# Galactosylhydroxylysine

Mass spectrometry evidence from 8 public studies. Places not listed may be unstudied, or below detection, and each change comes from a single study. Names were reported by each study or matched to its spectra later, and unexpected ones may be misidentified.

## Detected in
- blood plasma (Homo sapiens); 4 studies
- skeletal muscle (Bos taurus); 1 study
- blood serum (Mus musculus); 1 study
- stomach contents (Mus musculus); 1 study
- proximal small intestine contents (Mus musculus); 1 study
- mid small intestine contents (Mus musculus); 1 study
- distal small intestine contents (Mus musculus); 1 study
- cecal contents (Mus musculus); 1 study
- blood plasma (Rattus norvegicus); 1 study

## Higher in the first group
- amoxicillin vs vehicle, in luminal contents of the cecum of C57BL/6 mice: 15-fold (n=6)
- amoxicillin vs vehicle, in luminal contents of the colon of C57BL/6 mice: 13-fold (n=5)
- amoxicillin vs vehicle, in luminal contents of the distal small intestine of C57BL/6 mice: 5.2-fold (n=6)